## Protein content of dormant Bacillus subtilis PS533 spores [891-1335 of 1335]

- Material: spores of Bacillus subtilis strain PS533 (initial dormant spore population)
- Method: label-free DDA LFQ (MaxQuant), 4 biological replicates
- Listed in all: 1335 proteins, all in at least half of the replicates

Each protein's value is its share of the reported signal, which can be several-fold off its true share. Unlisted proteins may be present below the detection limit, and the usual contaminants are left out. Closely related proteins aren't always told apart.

Rank,Gene name,Description,Share (ppm),Seen in
891,secY,Protein translocase subunit SecY,58,4/4
892,yutH,Endospore coat-associated protein YutH,58,4/4
893,opuAB,Glycine betaine transport system permease protein OpuAB,58,4/4
894,folE2,GTP cyclohydrolase FolE2,57,4/4
895,sipT,Signal peptidase I T,57,4/4
896,rpe,Ribulose-phosphate 3-epimerase,57,4/4
897,ytcC,Putative glycosyltransferase YtcC,57,4/4
898,yfkN,Trifunctional nucleotide phosphoesterase protein YfkN,57,4/4
899,yfkK,UPF0435 protein YfkK,57,4/4
900,yfjC,Uncharacterized protein YfjC,56,4/4
901,ezrA,Septation ring formation regulator EzrA,56,4/4
902,hprK,HPr kinase/phosphorylase,56,4/4
903,nadR,Transcription repressor NadR,56,4/4
904,aroE,Shikimate dehydrogenase (NADP(+)),56,4/4
905,yojK,Uncharacterized UDP-glucosyltransferase YojK,56,4/4
906,gerPC,Probable spore germination protein GerPC,55,4/4
907,yqhS,3-dehydroquinate dehydratase,54,4/4
908,fra,Intracellular iron chaperone frataxin,54,4/4
909,soj,Sporulation initiation inhibitor protein Soj,54,4/4
910,hemC,Porphobilinogen deaminase,54,4/4
911,ypoP,Uncharacterized HTH-type transcriptional regulator YpoP,54,4/4
912,dhaS,Putative aldehyde dehydrogenase DhaS,54,4/4
913,floT,Flotillin-like protein FloT,54,4/4
914,argR,Arginine repressor,54,4/4
915,yptA,Uncharacterized protein YptA,54,4/4
916,sunI,Sublancin immunity protein SunI,54,4/4
917,yoqH,SPbeta prophage-derived uncharacterized protein YoqH,54,4/4
918,ydjP,AB hydrolase superfamily protein YdjP,53,4/4
919,nfo,Probable endonuclease 4,52,4/4
920,ywkB,Uncharacterized transporter YwkB,52,4/4
921,yqeM,Putative methyltransferase YqeM,52,4/4
922,dus1,Probable tRNA-dihydrouridine synthase 1,52,3/4
923,yvcJ,Nucleotide-binding protein YvcJ,52,4/4
924,mutM,Formamidopyrimidine-DNA glycosylase,52,4/4
925,yitV,Putative esterase YitV,51,4/4
926,yjjA,Uncharacterized protein YjjA,51,4/4
927,cutJ,Copper transport protein CutJ,51,4/4
928,yqfL,"Putative pyruvate, phosphate dikinase regulatory protein",51,4/4
929,ywbC,Uncharacterized protein YwbC,51,4/4
930,ypzG,Uncharacterized protein YpzG,50,4/4
931,rpsU,Small ribosomal subunit protein bS21,50,4/4
932,pdhI,Pyruvate dehydrogenase inhibitor,50,4/4
933,ycsG,Uncharacterized membrane protein YcsG,50,3/4
934,azoR1,FMN-dependent NADH:quinone oxidoreductase 1,50,4/4
935,gerAA,Spore germination protein A1,50,4/4
936,ykhA,Uncharacterized acyl-CoA thioester hydrolase YkhA,50,4/4
937,mleA,NAD-dependent malic enzyme 1,50,4/4
938,ribE,Riboflavin synthase,50,4/4
939,rsbV,Anti-sigma-B factor antagonist,50,4/4
940,cysJ,Sulfite reductase [NADPH] flavoprotein alpha-component,49,4/4
941,spo0F,Sporulation initiation phosphotransferase F,49,4/4
942,ywbD,Putative ribosomal RNA large subunit methyltransferase YwbD,49,4/4
943,ohrR,Organic hydroperoxide resistance transcriptional regulator,48,3/4
944,ctpB,Carboxy-terminal processing protease CtpB,48,4/4
945,yxxD,Immunity protein YxxD,48,4/4
946,ycgL,Uncharacterized protein YcgL,48,4/4
947,moaB,Molybdenum cofactor biosynthesis protein B,48,4/4
948,yrhO,Uncharacterized protein YrhO,48,4/4
949,galT,Galactose-1-phosphate uridylyltransferase,47,4/4
950,yugF,Uncharacterized hydrolase YugF,47,4/4
951,yitU,5-amino-6-(5-phospho-D-ribitylamino)uracil phosphatase YitU,47,4/4
952,ribD,Riboflavin biosynthesis protein RibD,47,4/4
953,ykwC,Uncharacterized oxidoreductase YkwC,46,4/4
954,proA,Gamma-glutamyl phosphate reductase,46,4/4
955,znuC,High-affinity zinc uptake system ATP-binding protein ZnuC,46,4/4
956,ymdB,"2',3'-cyclic-nucleotide 2'-phosphodiesterase",46,4/4
957,spo0M,Sporulation-control protein spo0M,46,4/4
958,buk,Probable butyrate kinase,45,4/4
959,bglH,Aryl-phospho-beta-D-glucosidase BglH,45,4/4
960,yojN,Uncharacterized protein YojN,45,4/4
961,ywhD,Uncharacterized protein YwhD,45,4/4
962,map,Methionine aminopeptidase 1,45,4/4
963,ytfP,Uncharacterized protein YtfP,45,4/4
964,yncM,Uncharacterized protein YncM,44,4/4
965,ybfJ,Uncharacterized protein YbfJ,44,4/4
966,ribT,Protein RibT,44,4/4
967,yoqI,SPbeta prophage-derived uncharacterized protein YoqI,44,4/4
968,rocD,Ornithine aminotransferase,44,4/4
969,ykvS,Uncharacterized protein YkvS,44,4/4
970,prkC,Serine/threonine-protein kinase PrkC,44,4/4
971,menD,2-succinyl-5-enolpyruvyl-6-hydroxy-3-cyclohexene-1-carboxylate synthase,44,4/4
972,spoVM,Stage V sporulation protein M,44,4/4
973,yrdA,Uncharacterized protein YrdA,44,4/4
974,ribC,Bifunctional riboflavin kinase/FMN adenylyltransferase,44,4/4
975,rtp,Replication termination protein,43,3/4
976,ywpJ,Phosphatase YwpJ,43,4/4
977,yvcI,Uncharacterized Nudix hydrolase YvcI,42,4/4
978,trmD,tRNA (guanine-N(1)-)-methyltransferase,42,4/4
979,trmB,tRNA (guanine-N(7)-)-methyltransferase,42,4/4
980,rpmE,Large ribosomal subunit protein bL31,42,4/4
981,yjbL,UPF0738 protein YjbL,42,4/4
982,iolW,scyllo-inositol 2-dehydrogenase (NADP(+)) IolW,42,4/4
983,misCA,Membrane protein insertase MisCA,42,4/4
984,helD,DNA helicase IV,42,4/4
985,BSU_27185,Uncharacterized protein,42,4/4
986,tcyC,L-cystine import ATP-binding protein TcyC,42,4/4
987,yrrD,Uncharacterized protein YrrD,41,3/4
988,iscS2,Putative cysteine desulfurase IscS 2,41,4/4
989,thiD,Hydroxymethylpyrimidine/phosphomethylpyrimidine kinase,41,2/4
990,bglC,Aryl-phospho-beta-D-glucosidase BglC,40,4/4
991,yqjP,Probable metallo-hydrolase YqjP,40,2/4
992,sigF,RNA polymerase sigma-F factor,40,4/4
993,fliW,Flagellar assembly factor FliW,40,4/4
994,dapG,Aspartokinase 1,39,4/4
995,ysmB,Uncharacterized HTH-type transcriptional regulator YsmB,39,4/4
996,yhzB,Uncharacterized protein YhzB,39,4/4
997,abrB,Transition state regulatory protein AbrB,39,3/4
998,pksF,Polyketide biosynthesis malonyl-ACP decarboxylase PksF,39,4/4
999,rsmE,Ribosomal RNA small subunit methyltransferase E,39,4/4
1000,yhcW,Putative phosphatase YhcW,39,2/4
1001,rulQ,RNA-binding protein YlxQ,38,4/4
1002,cadA,"Cadmium, zinc and cobalt-transporting ATPase",38,3/4
1003,sspP,"Small, acid-soluble spore protein P",38,4/4
1004,yhcA,Uncharacterized MFS-type transporter YhcA,38,4/4
1005,dapX,Probable N-acetyl-LL-diaminopimelate aminotransferase,38,4/4
1006,yaaN,Uncharacterized protein YaaN,37,4/4
1007,copZ,Copper chaperone CopZ,37,4/4
1008,ganA,Beta-galactosidase GanA,37,4/4
1009,yloU,Uncharacterized protein YloU,37,4/4
1010,yonI,SPbeta prophage-derived uncharacterized protein YonI,37,4/4
1011,ykrK,Uncharacterized protein YkrK,37,4/4
1012,cse60,Sporulation protein cse60,36,4/4
1013,rbsA,Ribose import ATP-binding protein RbsA,36,4/4
1014,yobO,Putative phage-related protein YobO,36,4/4
1015,ydeO,UPF0750 membrane protein YdeO,36,4/4
1016,yesJ,Uncharacterized N-acetyltransferase YesJ,36,4/4
1017,azr,FMN-dependent NADPH-azoreductase,36,3/4
1018,skfG,Uncharacterized protein SkfG,36,4/4
1019,yitG,Uncharacterized MFS-type transporter YitG,35,4/4
1020,ydhK,Uncharacterized protein YdhK,35,4/4
1021,metAA,Homoserine O-acetyltransferase,35,4/4
1022,phoR,Alkaline phosphatase synthesis sensor protein PhoR,34,4/4
1023,ytbQ,Uncharacterized protein YtbQ,34,3/4
1024,yopS,SPbeta prophage-derived uncharacterized HTH-type transcriptional regulator YopS,34,4/4
1025,pcrB,Heptaprenylglyceryl phosphate synthase,34,4/4
1026,udk,Uridine kinase,34,4/4
1027,gerBC,Spore germination protein B3,34,4/4
1028,dat,D-alanine aminotransferase,33,3/4
1029,spoIIAB,Anti-sigma F factor,33,3/4
1030,artM,Arginine transport ATP-binding protein ArtM,33,4/4
1031,ywcH,Uncharacterized protein YwcH,33,4/4
1032,immR,HTH-type transcriptional regulator ImmR,33,4/4
1033,ypiA,TPR repeat-containing protein YpiA,33,4/4
1034,mhqO,Putative ring-cleaving dioxygenase MhqO,33,4/4
1035,tsaB,tRNA threonylcarbamoyladenosine biosynthesis protein TsaB,33,4/4
1036,yuiH,Uncharacterized oxidoreductase YuiH,32,4/4
1037,ygaC,Nucleoside triphosphate/diphosphate phosphatase,32,4/4
1038,trmK,tRNA (adenine(22)-N(1))-methyltransferase,32,3/4
1039,metN,Methionine import ATP-binding protein MetN,32,3/4
1040,cobB,NAD-dependent protein deacetylase,32,4/4
1041,ymfC,Uncharacterized HTH-type transcriptional regulator YmfC,32,3/4
1042,menG,Demethylmenaquinone methyltransferase,32,4/4
1043,fbp,"Fructose-1,6-bisphosphatase class 3",32,4/4
1044,yxiE,Universal stress protein YxiE,32,4/4
1045,yqcF,Immunity protein YqcF,32,4/4
1046,yceD,General stress protein 16U,32,3/4
1047,fadH,"Probable 2,4-dienoyl-CoA reductase [(2E)-enoyl-CoA-producing]",32,4/4
1048,nadD,Nicotinate-nucleotide adenylyltransferase,32,4/4
1049,zapA,Cell division protein ZapA,32,4/4
1050,ycsA,Probable tartrate dehydrogenase/decarboxylase,32,4/4
1051,ypjD,Uncharacterized protein YpjD,32,3/4
1052,rph,Rifampicin phosphotransferase,31,4/4
1053,nrdR,Transcriptional repressor NrdR,31,4/4
1054,moeA,Molybdopterin molybdenumtransferase,31,4/4
1055,kapB,Kinase-associated lipoprotein B,31,4/4
1056,ccpN,Transcriptional repressor CcpN,31,4/4
1057,ydbD,Manganese catalase,31,3/4
1058,ispE,4-diphosphocytidyl-2-C-methyl-D-erythritol kinase,31,4/4
1059,yclF,Uncharacterized transporter YclF,31,4/4
1060,cydC,Glutathione/L-cysteine transport system ATP-binding/permease protein CydC,30,3/4
1061,ylxR,Uncharacterized protein YlxR,30,4/4
1062,yusF,Uncharacterized protein YusF,30,4/4
1063,yneP,Putative acyl-CoA thioesterase YneP,30,4/4
1064,dus2,Probable tRNA-dihydrouridine synthase 2,30,4/4
1065,purU,Formyltetrahydrofolate deformylase,30,4/4
1066,cheY,Chemotaxis protein CheY,30,3/4
1067,pbpE,Penicillin-binding protein 4*,30,4/4
1068,sucD,Succinate--CoA ligase [ADP-forming] subunit alpha,30,4/4
1069,yqiS,Probable phosphate butyryltransferase,30,4/4
1070,adeC,Adenine deaminase,29,4/4
1071,ylmD,Purine nucleoside phosphorylase YlmD,29,4/4
1072,glnR,HTH-type transcriptional regulator GlnR,29,4/4
1073,ispH,4-hydroxy-3-methylbut-2-enyl diphosphate reductase,29,4/4
1074,purH,Bifunctional purine biosynthesis protein PurH,29,4/4
1075,tsaD,tRNA N6-adenosine threonylcarbamoyltransferase,29,4/4
1076,ywnB,Uncharacterized protein YwnB,28,3/4
1077,ypvA,Probable ATP-dependent helicase YpvA,28,4/4
1078,ynbB,Uncharacterized protein YnbB,28,4/4
1079,ytkD,Putative 8-oxo-dGTP diphosphatase YtkD,28,4/4
1080,rsmI,Ribosomal RNA small subunit methyltransferase I,28,4/4
1081,yrrB,TPR repeat-containing protein YrrB,28,4/4
1082,yqaP,Uncharacterized protein YqaP,28,4/4
1083,skfH,Thioredoxin-like protein SkfH,28,4/4
1084,gerKA,Spore germination protein KA,27,4/4
1085,ytzC,Uncharacterized protein YtzC,27,2/4
1086,rsbT,Serine/threonine-protein kinase RsbT,27,4/4
1087,ydaF,Putative ribosomal N-acetyltransferase YdaF,27,4/4
1088,xylB,Xylulose kinase,26,2/4
1089,hutH,Histidine ammonia-lyase,26,4/4
1090,yjcF,Uncharacterized N-acetyltransferase YjcF,26,4/4
1091,amiE,N-acetylmuramyl-L-alanine amidase,26,3/4
1092,nhaK,"Sodium, potassium, lithium and rubidium/H(+) antiporter",26,4/4
1093,ywdI,Uncharacterized protein YwdI,26,4/4
1094,yhbE,Uncharacterized protein YhbE,25,4/4
1095,lutA,Lactate utilization protein A,25,4/4
1096,trhO,tRNA uridine(34) hydroxylase,25,4/4
1097,rarA,Replication-associated recombination protein A,25,2/4
1098,yozE,UPF0346 protein YozE,25,4/4
1099,gerAC,Spore germination protein A3,25,4/4
1100,alr1,Alanine racemase 1,24,4/4
1101,whiA,Probable cell division protein WhiA,24,4/4
1102,ypuA,Uncharacterized protein YpuA,24,4/4
1103,nnrD,ADP-dependent (S)-NAD(P)H-hydrate dehydratase,24,4/4
1104,truB,tRNA pseudouridine synthase B,24,4/4
1105,yacD,Putative peptidyl-prolyl cis-trans isomerase YacD,24,3/4
1106,yybO,Uncharacterized transporter YybO,24,4/4
1107,xynC,Glucuronoxylanase XynC,24,4/4
1108,ytzG,Uncharacterized RNA pseudouridine synthase YtzG,24,4/4
1109,defA,Peptide deformylase 1,23,4/4
1110,ybxB,Uncharacterized protein YbxB,23,4/4
1111,miaA,tRNA dimethylallyltransferase,23,4/4
1112,kduD,2-dehydro-3-deoxy-D-gluconate 5-dehydrogenase,23,4/4
1113,ppnKA,NAD kinase 1,23,4/4
1114,tagU,Polyisoprenyl-teichoic acid--peptidoglycan teichoic acid transferase TagU,23,4/4
1115,ylmE,Pyridoxal phosphate homeostasis protein,23,4/4
1116,yjdA,Uncharacterized oxidoreductase YjdA,23,4/4
1117,yheB,UPF0754 membrane protein YheB,23,4/4
1118,mhqR,HTH-type transcriptional regulator MhqR,23,3/4
1119,ydfG,Uncharacterized protein YdfG,23,4/4
1120,serC,Phosphoserine aminotransferase,23,4/4
1121,ywnA,Putative HTH-type transcriptional regulator YwnA,23,4/4
1122,tuaH,Putative teichuronic acid biosynthesis glycosyltransferase TuaH,23,4/4
1123,ytrI,Sporulation membrane protein YtrI,23,3/4
1124,minC,Septum site-determining protein MinC,22,4/4
1125,degV,Protein DegV,22,4/4
1126,ywlG,UPF0340 protein YwlG,22,4/4
1127,pcp,Pyrrolidone-carboxylate peptidase,22,4/4
1128,stoA,Sporulation thiol-disulfide oxidoreductase A,22,3/4
1129,lutC,Lactate utilization protein C,22,4/4
1130,recF,DNA replication and repair protein RecF,22,4/4
1131,gerT,Spore germination protein GerT,21,4/4
1132,comER,ComE operon protein 4,21,4/4
1133,yezE,Uncharacterized HTH-type transcriptional regulator YezE,21,4/4
1134,ycsN,Uncharacterized oxidoreductase YcsN,21,4/4
1135,yybB,Probable metallo-hydrolase YybB,21,4/4
1136,ftsX,Cell division protein FtsX,21,4/4
1137,yfmR,Uncharacterized ABC transporter ATP-binding protein YfmR,21,4/4
1138,fadE,Probable acyl-CoA dehydrogenase,21,4/4
1139,accC2,Biotin carboxylase 2,21,4/4
1140,tagH,Teichoic acids export ATP-binding protein TagH,20,4/4
1141,czrA,HTH-type transcriptional repressor CzrA,20,2/4
1142,cssR,Transcriptional regulatory protein CssR,20,4/4
1143,ybcI,Uncharacterized protein YbcI,20,4/4
1144,walK,Sensor histidine kinase WalK,20,4/4
1145,yhfF,Uncharacterized protein YhfF,20,3/4
1146,sspE,"Small, acid-soluble spore protein gamma-type",20,3/4
1147,glsA2,Glutaminase 2,20,4/4
1148,yebG,Uncharacterized protein YebG,20,3/4
1149,ypgQ,Uncharacterized protein YpgQ,20,4/4
1150,ytoI,Uncharacterized protein YtoI,20,4/4
1151,ydeS,Uncharacterized HTH-type transcriptional regulator YdeS,20,3/4
1152,cccA,Cytochrome c-550,20,3/4
1153,yorD,SPbeta prophage-derived stress response protein SCP1,19,3/4
1154,nrgB,Nitrogen regulatory PII-like protein,19,4/4
1155,pfyP,Blue-light photoreceptor,19,4/4
1156,bdbA,SPbeta prophage-derived disulfide bond formation protein A,19,3/4
1157,dppE,Dipeptide-binding protein DppE,19,4/4
1158,yvcA,Putative lipoprotein YvcA,19,4/4
1159,ykuR,N-acetyldiaminopimelate deacetylase,19,4/4
1160,mreC,Cell shape-determining protein MreC,19,3/4
1161,yhdW,Putative glycerophosphodiester phosphodiesterase YhdW,19,3/4
1162,yuiD,Uncharacterized membrane protein YuiD,18,4/4
1163,yhaQ,Uncharacterized ABC transporter ATP-binding protein YhaQ,18,4/4
1164,rlmN,Probable dual-specificity RNA methyltransferase RlmN,18,4/4
1165,acsA,Acetyl-coenzyme A synthetase,18,4/4
1166,tuaG,Putative teichuronic acid biosynthesis glycosyltransferase TuaG,18,4/4
1167,yrzI,Uncharacterized protein YrzI,18,2/4
1168,ydbM,Putative acyl-CoA dehydrogenase YdbM,18,4/4
1169,araA,L-arabinose isomerase,18,3/4
1170,resE,Sensor histidine kinase ResE,18,4/4
1171,mnmE,tRNA modification GTPase MnmE,17,3/4
1172,racX,Broad specificity amino-acid racemase RacX,17,2/4
1173,yqxC,Putative rRNA methyltransferase YqxC,17,4/4
1174,truA,tRNA pseudouridine synthase A,17,3/4
1175,ygaD,Putative multidrug export ATP-binding/permease protein YgaD,17,3/4
1176,nsrR,HTH-type transcriptional regulator NsrR,17,4/4
1177,gdpP,Cyclic-di-AMP phosphodiesterase GdpP,17,4/4
1178,glcT,PtsGHI operon antiterminator,17,4/4
1179,yvbH,Uncharacterized protein YvbH,17,3/4
1180,lipL,Octanoyl-[GcvH]:protein N-octanoyltransferase,17,3/4
1181,uppP,Undecaprenyl-diphosphatase,16,4/4
1182,yneF,UPF0154 protein YneF,16,4/4
1183,ypbG,Uncharacterized protein YpbG,16,3/4
1184,aprX,Serine protease AprX,16,3/4
1185,cwlC,Sporulation-specific N-acetylmuramoyl-L-alanine amidase,16,4/4
1186,yqxK,Uncharacterized protein YqxK,16,2/4
1187,tuaC,Putative teichuronic acid biosynthesis glycosyltransferase TuaC,16,3/4
1188,yurK,Uncharacterized HTH-type transcriptional regulator YurK,15,4/4
1189,yueH,Uncharacterized protein YueH,15,4/4
1190,ytkK,Putative oxidoreductase YtkK,15,4/4
1191,dpaA,Dipicolinate synthase subunit A,15,2/4
1192,cpaA,Putative Na(+)/H(+) antiporter YjbQ,15,3/4
1193,ywqK,Immunity protein YwqK,15,4/4
1194,disA,DNA integrity scanning protein DisA,15,4/4
1195,dapF,Diaminopimelate epimerase,15,3/4
1196,nagB,Glucosamine-6-phosphate deaminase 1,15,4/4
1197,kimA,Potassium transporter KimA,15,4/4
1198,yddK,Uncharacterized protein YddK,15,4/4
1199,gmuD,6-phospho-beta-glucosidase GmuD,15,3/4
1200,ykfC,Gamma-D-glutamyl-L-lysine dipeptidyl-peptidase,15,3/4
1201,ymfI,Uncharacterized oxidoreductase YmfI,15,4/4
1202,pksJ,Polyketide synthase PksJ,15,4/4
1203,yobN,Putative L-amino-acid oxidase YobN,15,3/4
1204,mdxF,Maltodextrin transport system permease protein MdxF,15,4/4
1205,yojF,Uncharacterized protein YojF,15,4/4
1206,fruR,Uncharacterized HTH-type transcriptional regulator FruR,15,4/4
1207,lysC,Aspartokinase 2,14,3/4
1208,cypA,Cytochrome P450,14,4/4
1209,mgtE,Magnesium transporter MgtE,14,4/4
1210,rmlA,Glucose-1-phosphate thymidylyltransferase,14,4/4
1211,spoIIQ,Stage II sporulation protein Q,14,3/4
1212,ynzL,Uncharacterized protein YnzL,14,2/4
1213,yuzL,Uncharacterized protein YuzL,14,4/4
1214,cspR,Putative tRNA (cytidine(34)-2'-O)-methyltransferase,14,4/4
1215,ywiB,Uncharacterized beta-barrel protein YwiB,14,3/4
1216,birA,Bifunctional ligase/repressor BirA,14,3/4
1217,rnz,Ribonuclease Z,14,4/4
1218,yusE,Thioredoxin-like protein YusE,14,2/4
1219,cwlD,Germination-specific N-acetylmuramoyl-L-alanine amidase,13,2/4
1220,ykuI,Uncharacterized EAL-domain containing protein YkuI,13,3/4
1221,yxjI,Uncharacterized protein YxjI,13,3/4
1222,yckB,Probable ABC transporter extracellular-binding protein YckB,13,4/4
1223,bshA,N-acetyl-alpha-D-glucosaminyl L-malate synthase,13,3/4
1224,padR,Negative transcriptional regulator PadR,13,4/4
1225,bshB1,N-acetyl-alpha-D-glucosaminyl L-malate deacetylase 1,13,3/4
1226,ogt,"Methylated-DNA--protein-cysteine methyltransferase, constitutive",13,4/4
1227,hutP,Hut operon positive regulatory protein,13,4/4
1228,ytlQ,Uncharacterized protein YtlQ,13,2/4
1229,yjcK,Probable N-acetyltransferase YjcK,13,4/4
1230,ndoAI,Antitoxin EndoAI,13,2/4
1231,csrA,Translational regulator CsrA,13,3/4
1232,yvaC,Uncharacterized membrane protein YvaC,13,4/4
1233,glpP,Glycerol uptake operon antiterminator regulatory protein,12,4/4
1234,ypzH,Uncharacterized protein YpzH,12,4/4
1235,nupO,Guanosine import ATP-binding protein NupO,12,4/4
1236,ydhC,Uncharacterized HTH-type transcriptional regulator YdhC,12,3/4
1237,yqfC,Uncharacterized protein YqfC,12,2/4
1238,paiA,Spermidine/spermine N(1)-acetyltransferase,12,4/4
1239,gerBA,Spore germination protein B1,12,2/4
1240,cggR,Central glycolytic genes regulator,12,4/4
1241,gltC,Transcriptional dual regulator GltC,12,4/4
1242,yfmM,Uncharacterized ABC transporter ATP-binding protein YfmM,12,3/4
1243,ysdB,Sigma-w pathway protein YsdB,11,4/4
1244,yqeF,Uncharacterized lipoprotein YqeF,11,4/4
1245,resC,Cytochrome c biogenesis protein ResC,11,2/4
1246,yjzC,Uncharacterized protein YjzC,11,4/4
1247,uvrC,UvrABC system protein C,11,4/4
1248,yrkA,UPF0053 protein YrkA,11,3/4
1249,gbsA,Betaine aldehyde dehydrogenase,11,3/4
1250,yqcI,Uncharacterized protein YqcI,11,4/4
1251,hisC,Histidinol-phosphate aminotransferase,11,3/4
1252,thiN,Thiamine pyrophosphokinase,11,4/4
1253,ythP,Uncharacterized ABC transporter ATP-binding protein YthP,11,4/4
1254,mmgE,Citrate/2-methylcitrate dehydratase,11,2/4
1255,ywhA,Uncharacterized HTH-type transcriptional regulator YwhA,11,2/4
1256,yrpE,Probable metal-binding protein YrpE,10,3/4
1257,gerE,Spore germination protein GerE,10,3/4
1258,yabA,Replication initiation control protein YabA,10,4/4
1259,yoaR,Uncharacterized protein YoaR,10,4/4
1260,thiI,Probable tRNA sulfurtransferase,10,3/4
1261,yqiK,Uncharacterized protein YqiK,9.9,3/4
1262,ywhC,Putative zinc metalloprotease YwhC,9.7,4/4
1263,yflS,Putative malate transporter YflS,9.6,2/4
1264,yxlJ,Putative 3-methyladenine DNA glycosylase,9.5,4/4
1265,ywqG,Uncharacterized protein YwqG,9.4,4/4
1266,dinG,3'-5' exonuclease DinG,9.2,4/4
1267,yfmT,Benzaldehyde dehydrogenase YfmT,9.1,3/4
1268,clsA,Major cardiolipin synthase ClsA,9.1,2/4
1269,yodH,Uncharacterized methyltransferase YodH,9,2/4
1270,dhbB,Isochorismatase,9,4/4
1271,yuzD,Putative disulfide oxidoreductase YuzD,8.9,2/4
1272,yxdJ,Transcriptional regulatory protein YxdJ,8.9,2/4
1273,dsdA,Probable D-serine dehydratase,8.8,2/4
1274,yrdC,Uncharacterized isochorismatase family protein YrdC,8.7,2/4
1275,bacG,NADPH-dependent reductase BacG,8.5,2/4
1276,yfjT,Uncharacterized protein YfjT,8.5,2/4
1277,bltR,Multidrug-efflux transporter 2 regulator,8.4,3/4
1278,yxeI,Penicillin V acylase,8.2,3/4
1279,ispA,Farnesyl diphosphate synthase,8.2,3/4
1280,yurR,Uncharacterized oxidoreductase YurR,8.2,4/4
1281,mmgA,Acetyl-CoA acetyltransferase,8.1,3/4
1282,dck,Deoxyadenosine/deoxycytidine kinase,7.9,4/4
1283,ytrB/natA,ABC transporter ATP-binding protein YtrB,7.7,3/4
1284,ymfD,Bacillibactin exporter,7.6,2/4
1285,yutJ,NADH dehydrogenase-like protein YutJ,7.6,2/4
1286,uppS,Isoprenyl transferase,7.4,4/4
1287,glvR,HTH-type transcriptional regulator GlvR,7.1,2/4
1288,opuCC,Glycine betaine/carnitine/choline-binding protein OpuCC,7,3/4
1289,zur,Zinc-specific metallo-regulatory protein,6.8,2/4
1290,yybJ,Uncharacterized ABC transporter ATP-binding protein YybJ,6.8,2/4
1291,kapD,Probable 3'-5' exonuclease KapD,6.8,3/4
1292,yvqK,Corrinoid adenosyltransferase,6.7,3/4
1293,ykuM,Uncharacterized HTH-type transcriptional regulator YkuM,6.6,2/4
1294,ykpB,Uncharacterized oxidoreductase YkpB,6.5,3/4
1295,liaR,Transcriptional regulatory protein LiaR,6.4,4/4
1296,aadK,Aminoglycoside 6-adenylyltransferase,6.2,2/4
1297,ymcA,Uncharacterized protein YmcA,5.9,4/4
1298,mntA,Manganese-binding lipoprotein MntA,5.9,2/4
1299,lutB,Lactate utilization protein B,5.5,3/4
1300,yoaM,Abasic site processing protein YoaM,5.3,2/4
1301,ylbH,Putative rRNA methyltransferase YlbH,5.3,4/4
1302,ftsE,Cell division ATP-binding protein FtsE,5.2,2/4
1303,yugO,Putative potassium channel protein YugO,5.2,2/4
1304,rghR,HTH-type transcriptional repressor RghR,5.2,2/4
1305,sacT,SacPA operon antiterminator,5.1,3/4
1306,yrbE,Uncharacterized oxidoreductase YrbE,5,2/4
1307,ytzL,Uncharacterized protein YtzL,4.8,2/4
1308,sinI,Protein SinI,4.8,2/4
1309,sigM,ECF RNA polymerase sigma factor SigM,4.8,2/4
1310,xseB,Exodeoxyribonuclease 7 small subunit,4.8,2/4
1311,treA,Trehalose-6-phosphate hydrolase,4.6,2/4
1312,yfkQ,Uncharacterized membrane protein YfkQ,4.4,2/4
1313,yazB,Uncharacterized HTH-type transcriptional regulator YazB,4.2,2/4
1314,hutU,Urocanate hydratase,4.1,2/4
1315,ylaN,UPF0358 protein YlaN,4.1,2/4
1316,mmgD,Citrate/2-methylcitrate synthase,4.1,2/4
1317,yjhB,Putative ADP-ribose pyrophosphatase YjhB,4.1,3/4
1318,ywqA,Putative ATP-dependent helicase/translocase YwqA,3.9,2/4
1319,fni,Isopentenyl-diphosphate delta-isomerase,3.8,2/4
1320,yhdP,UPF0053 protein YhdP,3.8,2/4
1321,mnmG,tRNA uridine 5-carboxymethylaminomethyl modification enzyme MnmG,3.8,2/4
1322,yocD,Putative carboxypeptidase YocD,3.7,2/4
1323,wapI,Immunity protein WapI,3.6,2/4
1324,ligd,Bifunctional non-homologous end joining protein LigD,3.6,2/4
1325,yabB,Probable RNA methyltransferase YabB,3.6,2/4
1326,fadR,Fatty acid metabolism regulator protein,3.4,2/4
1327,menF,Isochorismate synthase MenF,3.3,2/4
1328,ymzC,Uncharacterized protein YmzC,3.1,2/4
1329,ywbO,Uncharacterized protein YwbO,3,2/4
1330,thrZ,Threonine--tRNA ligase 2,3,2/4
1331,yugU,UPF0047 protein YugU,2.9,2/4
1332,dnaE,DNA polymerase III subunit alpha,2.8,2/4
1333,resA,Thiol-disulfide oxidoreductase ResA,2.8,2/4
1334,hepS,Heptaprenyl diphosphate synthase component 1,2.4,2/4
1335,resB,Cytochrome c biogenesis protein ResB,2,2/4